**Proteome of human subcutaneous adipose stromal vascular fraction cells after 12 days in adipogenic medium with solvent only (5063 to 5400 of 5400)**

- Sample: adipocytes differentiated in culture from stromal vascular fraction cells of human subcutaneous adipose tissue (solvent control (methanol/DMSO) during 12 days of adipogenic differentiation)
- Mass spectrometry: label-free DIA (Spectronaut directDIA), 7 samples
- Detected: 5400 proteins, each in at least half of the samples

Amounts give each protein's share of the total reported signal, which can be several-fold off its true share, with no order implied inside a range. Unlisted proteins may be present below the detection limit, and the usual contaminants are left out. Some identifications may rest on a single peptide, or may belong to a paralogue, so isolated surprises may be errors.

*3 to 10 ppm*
- AADAC (Arylacetamide deacetylase)
- ABCD2 (ATP-binding cassette sub-family D member 2)
- ADAMTS4 (A disintegrin and metalloproteinase with thrombospondin motifs 4)
- ADAMTSL1 (ADAMTS-like protein 1)
- AKAP10 (A-kinase anchor protein 10, mitochondrial)
- AKAP9 (A-kinase anchor protein 9)
- ALS2 (Alsin)
- ANHX (Anomalous homeobox protein)
- ANKLE2 (Ankyrin repeat and LEM domain-containing protein 2)
- APOBEC3C (DNA dC->dU-editing enzyme APOBEC-3C)
- APOBEC3F (DNA dC->dU-editing enzyme APOBEC-3F)
- ARFRP1 (ADP-ribosylation factor-related protein 1)
- ARID1B (AT-rich interactive domain-containing protein 1B)
- ARMC6 (Armadillo repeat-containing protein 6)
- ATAD3B (ATPase family AAA domain-containing protein 3B)
- ATXN1 (Ataxin-1)
- BHLHE22 (Class E basic helix-loop-helix protein 22)
- BRAT1 (Integrator complex assembly factor BRAT1)
- BRI3BP (BRI3-binding protein)
- C11orf42 (Uncharacterized protein C11orf42)
- C11orf98 (Uncharacterized protein C11orf98)
- C2CD2 (C2 domain-containing protein 2)
- CA4 (Carbonic anhydrase 4)
- CD68 (Macrosialin)
- CDC23 (Cell division cycle protein 23 homolog)
- CDKN2A (Cyclin-dependent kinase inhibitor 2A)
- CDR2 (Cerebellar degeneration-related protein 2)
- CDR2L (Cerebellar degeneration-related protein 2-like)
- CEP170B (Centrosomal protein of 170 kDa protein B)
- CFAP90 (Cilia- and flagella-associated protein 90)
- CFDP1 (Craniofacial development protein 1)
- CHL1 (Neural cell adhesion molecule L1-like protein)
- CHSY3 (Chondroitin sulfate synthase 3)
- CLEC16A (Protein CLEC16A)
- CLMN (Calmin)
- CTU1 (Cytoplasmic tRNA 2-thiolation protein 1)
- CYP4V2 (Cytochrome P450 4V2)
- DDX28 (Probable ATP-dependent RNA helicase DDX28)
- DDX59 (Probable ATP-dependent RNA helicase DDX59)
- DDX60 (Probable ATP-dependent RNA helicase DDX60)
- DGKQ (Diacylglycerol kinase theta)
- DHRS1 (Dehydrogenase/reductase SDR family member 1)
- DIDO1 (Death-inducer obliterator 1)
- ELP4 (Elongator complex protein 4)
- EPB41 (Protein 4.1)
- EPHX2 (Bifunctional epoxide hydrolase 2)
- ERCC2 (General transcription and DNA repair factor IIH helicase subunit XPD)
- EXOSC3 (Exosome complex component RRP40)
- FAM118A (Protein FAM118A)
- FEM1B (Protein fem-1 homolog B)
- FHIP1B (FHF complex subunit HOOK-interacting protein 1B)
- FHIT (Bis(5'-adenosyl)-triphosphatase)
- FNBP1 (Formin-binding protein 1)
- FOXO3 (Forkhead box protein O3)
- GFER (FAD-linked sulfhydryl oxidase ALR)
- GLE1 (mRNA export factor GLE1)
- GLI2 (Zinc finger protein GLI2)
- GNL3L (Guanine nucleotide-binding protein-like 3-like protein)
- GSTCD (Glutathione S-transferase C-terminal domain-containing protein)
- GTF2H1 (General transcription factor IIH subunit 1)
- GUCY1A2 (Guanylate cyclase soluble subunit alpha-2)
- HEATR6 (HEAT repeat-containing protein 6)
- HSD17B7 (3-keto-steroid reductase/17-beta-hydroxysteroid dehydrogenase 7)
- IFRD1 (Interferon-related developmental regulator 1)
- INTS1 (Integrator complex subunit 1)
- INTS4 (Integrator complex subunit 4)
- INTS5 (Integrator complex subunit 5)
- INTS7 (Integrator complex subunit 7)
- KDELR1 (ER lumen protein-retaining receptor 1)
- KIF13A (Kinesin-like protein KIF13A)
- KIF3B (Kinesin-like protein KIF3B)
- KPTN (KICSTOR complex protein kaptin)
- KYNU (Kynureninase)
- LAMA5 (Laminin subunit alpha-5)
- LARP1B (La-related protein 1B)
- LBH (Protein LBH)
- LGALS9 (Galectin-9)
- LMBRD2 (G-protein coupled receptor-associated protein LMBRD2)
- LRRN4CL (LRRN4 C-terminal-like protein)
- LYRM7 (Complex III assembly factor LYRM7)
- MAK16 (Protein MAK16 homolog)
- MAPK7 (Mitogen-activated protein kinase 7)
- MCM3AP (Germinal-center associated nuclear protein)
- MEGF6 (Multiple epidermal growth factor-like domains protein 6)
- MFSD14A (Hippocampus abundant transcript 1 protein)
- MICALL1 (MICAL-like protein 1)
- MRM3 (rRNA methyltransferase 3, mitochondrial)
- MRPL30 (Large ribosomal subunit protein uL30m)
- MT-CO1 (Cytochrome c oxidase subunit 1)
- MTFP1 (Mitochondrial fission process protein 1)
- NADK (NAD kinase)
- NARS2 (Asparaginyl-tRNA synthetase)
- NCF1B (Putative neutrophil cytosol factor 1B)
- NCKIPSD (NCK-interacting protein with SH3 domain)
- NECTIN3 (Nectin-3)
- NLE1 (Notchless protein homolog 1)
- NME6 (Nucleoside diphosphate kinase 6)
- NOC4L (Nucleolar complex protein 4 homolog)
- NOL3 (Nucleolar protein 3)
- NPR1 (Atrial natriuretic peptide receptor 1)
- NSUN4 (5-cytosine rRNA methyltransferase NSUN4)
- NT5DC3 (5'-nucleotidase domain-containing protein 3)
- NTM (Neurotrimin)
- OXNAD1 (Oxidoreductase NAD-binding domain-containing protein 1)
- PARP10 (Protein mono-ADP-ribosyltransferase PARP10)
- PCM1 (Pericentriolar material 1 protein)
- PDK3 ([Pyruvate dehydrogenase (acetyl-transferring)] kinase isozyme 3, mitochondrial)
- PEDS1 (Plasmanylethanolamine desaturase 1)
- PNPLA4 (Patatin-like phospholipase domain-containing protein 4)
- POLR3A (DNA-directed RNA polymerase III subunit RPC1)
- PPP2R1B (Serine/threonine-protein phosphatase 2A 65 kDa regulatory subunit A beta isoform)
- PPP4R2 (Serine/threonine-protein phosphatase 4 regulatory subunit 2)
- PRG4 (Proteoglycan 4)
- PROSER2 (Proline and serine-rich protein 2)
- PRP4K (Serine/threonine-protein kinase PRP4 homolog)
- PRRC2B (Protein PRRC2B)
- PRRX2 (Paired mesoderm homeobox protein 2)
- PTPN14 (Tyrosine-protein phosphatase non-receptor type 14)
- RANBP10 (Ran-binding protein 10)
- RAPGEF2 (Rap guanine nucleotide exchange factor 2)
- RASA4 (Ras GTPase-activating protein 4)
- RBM15 (RNA-binding protein 15)
- RELL1 (RELT-like protein 1)
- RGCC (Regulator of cell cycle RGCC)
- RIOK2 (Serine/threonine-protein kinase RIO2)
- RIPK2 (Receptor-interacting serine/threonine-protein kinase 2)
- RMDN2 (Regulator of microtubule dynamics protein 2)
- RMND5A (E3 ubiquitin-protein transferase RMND5A)
- RTN1 (Reticulon-1)
- RTN4IP1 (NAD(P)H oxidoreductase RTN4IP1, mitochondrial)
- SDK1 (Protein sidekick-1)
- SELENOO (Protein adenylyltransferase SelO, mitochondrial)
- SERINC3 (Serine incorporator 3)
- SH3RF1 (E3 ubiquitin-protein ligase SH3RF1)
- SLC36A1 (Proton-coupled amino acid transporter 1)
- SLC5A6 (Sodium-dependent multivitamin transporter)
- SMARCA4 (SWI/SNF-related matrix-associated actin-dependent regulator of chromatin subfamily A member 4)
- SMIM12 (Small integral membrane protein 12)
- SNTA1 (Alpha-1-syntrophin)
- SPARCL1 (SPARC-like protein 1)
- SSPN (Sarcospan)
- STK17B (Serine/threonine-protein kinase 17B)
- SYNE2 (Nesprin-2)
- TAB2 (TGF-beta-activated kinase 1 and MAP3K7-binding protein 2)
- TBC1D1 (TBC1 domain family member 1)
- TBC1D16 (TBC1 domain family member 16)
- TFEC (Transcription factor EC)
- THOC1 (THO complex subunit 1)
- TMEM128 (Transmembrane protein 128)
- TMEM59 (Transmembrane protein 59)
- TMLHE (Trimethyllysine dioxygenase, mitochondrial)
- TPCN1 (Two pore channel protein 1)
- TRABD (TraB domain-containing protein)
- TRAPPC10 (Trafficking protein particle complex subunit 10)
- TSSC4 (U5 small nuclear ribonucleoprotein TSSC4)
- USP51 (Ubiquitin carboxyl-terminal hydrolase 51)
- UTP14A (U3 small nucleolar RNA-associated protein 14 homolog A)
- VANGL1 (Vang-like protein 1)
- WAPL (Wings apart-like protein homolog)
- WDR12 (Ribosome biogenesis protein WDR12)
- WDR35 (WD repeat-containing protein 35)
- XPC (DNA repair protein complementing XP-C cells)

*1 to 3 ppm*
- ABAT (4-aminobutyrate aminotransferase, mitochondrial)
- ABCC10 (ATP-binding cassette sub-family C member 10)
- AMOTL2 (Angiomotin-like protein 2)
- ANAPC5 (Anaphase-promoting complex subunit 5)
- ANKRD49 (Ankyrin repeat domain-containing protein 49)
- ATG13 (Autophagy-related protein 13)
- ATPAF2 (ATP synthase mitochondrial F1 complex assembly factor 2)
- CAB39L (Calcium-binding protein 39-like)
- CARTPT (Cocaine- and amphetamine-regulated transcript protein)
- CASP6 (Caspase-6)
- CCDC8 (Coiled-coil domain-containing protein 8)
- CD302 (CD302 antigen)
- CDK2AP1 (Cyclin-dependent kinase 2-associated protein 1)
- CDKN1A (Cyclin-dependent kinase inhibitor 1)
- CDKN2AIP (CDKN2A-interacting protein)
- CDKN2AIPNL (CDKN2AIP N-terminal-like protein)
- CGREF1 (Cell growth regulator with EF hand domain protein 1)
- CLEC2B (C-type lectin domain family 2 member B)
- CLIC2 (Chloride intracellular channel protein 2)
- CLN6 (Ceroid-lipofuscinosis neuronal protein 6)
- COQ10A (Coenzyme Q-binding protein COQ10 homolog A, mitochondrial)
- COQ6 (Ubiquinone biosynthesis monooxygenase COQ6, mitochondrial)
- COQ7 (NADPH-dependent 3-demethoxyubiquinone 3-hydroxylase, mitochondrial)
- COQ8B (Atypical kinase COQ8B, mitochondrial)
- DCAF1 (DDB1- and CUL4-associated factor 1)
- DCAF5 (DDB1- and CUL4-associated factor 5)
- DCK (Deoxycytidine kinase)
- DDX31 (ATP-dependent DNA helicase DDX31)
- DDX52 (Probable ATP-dependent RNA helicase DDX52)
- DGKD (Diacylglycerol kinase delta)
- DNAJB14 (DnaJ homolog subfamily B member 14)
- DYNC2H1 (Cytoplasmic dynein 2 heavy chain 1)
- EDC3 (Enhancer of mRNA-decapping protein 3)
- EPB41L4B (Band 4.1-like protein 4B)
- FAM210B (Protein FAM210B, mitochondrial)
- FAM227A (Protein FAM227A)
- FIG4 (Polyphosphoinositide phosphatase)
- FMNL2 (Formin-like protein 2)
- FN3K (Fructosamine-3-kinase)
- FOXRED1 (FAD-dependent oxidoreductase domain-containing protein 1)
- FRY (Protein furry homolog)
- GCAT (2-amino-3-ketobutyrate coenzyme A ligase, mitochondrial)
- GTPBP2 (GTP-binding protein 2)
- GTPBP6 (Putative GTP-binding protein 6)
- HERC2 (E3 ubiquitin-protein ligase HERC2)
- HMGA2 (High mobility group protein HMGI-C)
- HOXB8 (Homeobox protein Hox-B8)
- HSBP1 (Heat shock factor-binding protein 1)
- HSDL1 (Inactive hydroxysteroid dehydrogenase-like protein 1)
- IFNGR1 (Interferon gamma receptor 1)
- IFT43 (Intraflagellar transport protein 43 homolog)
- IL16 (Pro-interleukin-16)
- IMP4 (U3 small nucleolar ribonucleoprotein protein IMP4)
- IRAK3 (Interleukin-1 receptor-associated kinase 3)
- ISY1 (Pre-mRNA-splicing factor ISY1 homolog)
- KATNB1 (Katanin p80 WD40 repeat-containing subunit B1)
- KBTBD11 (Kelch repeat and BTB domain-containing protein 11)
- KCMF1 (E3 ubiquitin-protein ligase KCMF1)
- KIF3A (Kinesin-like protein KIF3A)
- KLHL26 (Kelch-like protein 26)
- KNTC1 (Kinetochore-associated protein 1)
- KRT19 (Keratin, type I cytoskeletal 19)
- L2HGDH (L-2-hydroxyglutarate dehydrogenase, mitochondrial)
- LIG1 (DNA ligase 1)
- MANBAL (Protein MANBAL)
- MED12L (Mediator of RNA polymerase II transcription subunit 12-like protein)
- METTL1 (tRNA (guanine-N(7)-)-methyltransferase)
- MID1IP1 (Mid1-interacting protein 1)
- MIEF1 (Mitochondrial dynamics protein MIEF1)
- MPV17 (Mitochondrial inner membrane protein Mpv17)
- MRPL10 (Large ribosomal subunit protein uL10m)
- MRPL57 (Large ribosomal subunit protein mL63)
- NAF1 (H/ACA ribonucleoprotein complex non-core subunit NAF1)
- NF2 (Merlin)
- OSMR (Oncostatin-M-specific receptor subunit beta)
- P0DOX7 (Immunoglobulin kappa light chain)
- PAN2 (PAN2-PAN3 deadenylation complex catalytic subunit PAN2)
- PARS2 (Probable proline--tRNA ligase, mitochondrial)
- PCDH18 (Protocadherin-18)
- PEX11G (Peroxisomal membrane protein 11C)
- PHKA2 (Phosphorylase b kinase regulatory subunit alpha, liver isoform)
- PJA2 (E3 ubiquitin-protein ligase Praja-2)
- PLBD1 (Phospholipase B-like 1)
- POLD1 (DNA polymerase delta catalytic subunit)
- POLR1E (DNA-directed RNA polymerase I subunit RPA49)
- POLR2M (DNA-directed RNA polymerase II subunit GRINL1A)
- POP4 (Ribonuclease P protein subunit p29)
- PPP4R3A (Serine/threonine-protein phosphatase 4 regulatory subunit 3A)
- PRMT3 (Protein arginine N-methyltransferase 3)
- PTAR1 (Protein prenyltransferase alpha subunit repeat-containing protein 1)
- PTGIR (Prostacyclin receptor)
- QSOX2 (Sulfhydryl oxidase 2)
- R3HDM1 (R3H domain-containing protein 1)
- RAB3D (Ras-related protein Rab-3D)
- RALGAPA2 (Ral GTPase-activating protein subunit alpha-2)
- RALGAPB (Ral GTPase-activating protein subunit beta)
- RB1CC1 (RB1-inducible coiled-coil protein 1)
- RBM34 (RNA-binding protein 34)
- RCC1L (RCC1-like G exchanging factor-like protein)
- RGPD8 (RANBP2-like and GRIP domain-containing protein 8)
- RGS10 (Regulator of G-protein signaling 10)
- RHBDD3 (Rhomboid domain-containing protein 3)
- RHOQ (Rho-related GTP-binding protein RhoQ)
- RNLS (Renalase)
- RPAP2 (Putative RNA polymerase II subunit B1 CTD phosphatase RPAP2)
- SCAF1 (Splicing factor, arginine/serine-rich 19)
- SCAP (Sterol regulatory element-binding protein cleavage-activating protein)
- SCLY (Selenocysteine lyase)
- SDR39U1 (Epimerase family protein SDR39U1)
- SMG1 (Serine/threonine-protein kinase SMG1)
- SNUPN (Snurportin-1)
- SNX21 (Sorting nexin-21)
- SPG11 (Spatacsin)
- SREBF1 (Sterol regulatory element-binding protein 1)
- SV2A (Synaptic vesicle glycoprotein 2A)
- TARBP1 (tRNA (guanosine(18)-2'-O)-methyltransferase TARBP1)
- TFB2M (Dimethyladenosine transferase 2, mitochondrial)
- TIMM8B (Mitochondrial import inner membrane translocase subunit Tim8 B)
- TLK2 (Serine/threonine-protein kinase tousled-like 2)
- TMEM161A (Transmembrane protein 161A)
- TMEM175 (Endosomal/lysosomal proton channel TMEM175)
- TMEM231 (Transmembrane protein 231)
- TOMM20 (Mitochondrial import receptor subunit TOM20 homolog)
- TRIM13 (E3 ubiquitin-protein ligase TRIM13)
- TRIM42 (Tripartite motif-containing protein 42)
- TSPYL5 (Testis-specific Y-encoded-like protein 5)
- TTLL11 (Tubulin polyglutamylase TTLL11)
- TUBA8 (Tubulin alpha-8 chain)
- TYSND1 (Peroxisomal leader peptide-processing protease)
- UBR3 (E3 ubiquitin-protein ligase UBR3)
- UBXN8 (UBX domain-containing protein 8)
- UHRF2 (E3 ubiquitin-protein ligase UHRF2)
- ULK3 (Serine/threonine-protein kinase ULK3)
- UQCC1 (Ubiquinol-cytochrome c reductase complex assembly factor 1)
- URB1 (Nucleolar pre-ribosomal-associated protein 1)
- USP25 (Ubiquitin carboxyl-terminal hydrolase 25)
- VIRMA (Protein virilizer homolog)
- WASF3 (Actin-binding protein WASF3)
- WASH6P (WAS protein family homolog 6)
- WDR19 (WD repeat-containing protein 19)
- WDR41 (WD repeat-containing protein 41)
- WNT5B (Protein Wnt-5b)
- XIAP (E3 ubiquitin-protein ligase XIAP)
- XPO5 (Exportin-5)
- YPEL5 (Protein yippee-like 5)
- ZNF281 (Zinc finger protein 281)

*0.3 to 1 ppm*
- AKAP1 (A-kinase anchor protein 1, mitochondrial)
- AMFR (E3 ubiquitin-protein ligase AMFR)
- ATP5MC1 (ATP synthase F(0) complex subunit C1, mitochondrial)
- CCDC91 (Coiled-coil domain-containing protein 91)
- CDAN1 (Codanin-1)
- COMTD1 (Catechol O-methyltransferase domain-containing protein 1)
- CRACR2A (EF-hand calcium-binding domain-containing protein 4B)
- DHRSX (Polyprenol dehydrogenase)
- DOCK4 (Dedicator of cytokinesis protein 4)
- EIF4EBP2 (Eukaryotic translation initiation factor 4E-binding protein 2)
- ERCC1 (DNA excision repair protein ERCC-1)
- FTSJ1 (tRNA (cytidine(32)/guanosine(34)-2'-O)-methyltransferase)
- INSIG2 (Insulin-induced gene 2 protein)
- MED23 (Mediator of RNA polymerase II transcription subunit 23)
- MTFR1L (Mitochondrial fission regulator 1-like)
- NCOA3 (Nuclear receptor coactivator 3)
- PAIP2 (Polyadenylate-binding protein-interacting protein 2)
- PARL (Presenilin-associated rhomboid-like protein, mitochondrial)
- PIK3AP1 (Phosphoinositide 3-kinase adapter protein 1)
- PNMA1 (Paraneoplastic antigen Ma1)
- RB1 (Retinoblastoma-associated protein)
- RSPRY1 (RING finger and SPRY domain-containing protein 1)
- SFXN2 (Sideroflexin-2)
- SLC19A3 (Thiamine transporter 2)
- WEE1 (Wee1-like protein kinase)
- ZMYND8 (MYND-type zinc finger-containing chromatin reader ZMYND8)
- ZNF330 (Zinc finger protein 330)

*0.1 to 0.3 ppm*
- PHF3 (PHD finger protein 3)
- RRP15 (RRP15-like protein)

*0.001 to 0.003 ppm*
- SI (Sucrase-isomaltase, intestinal)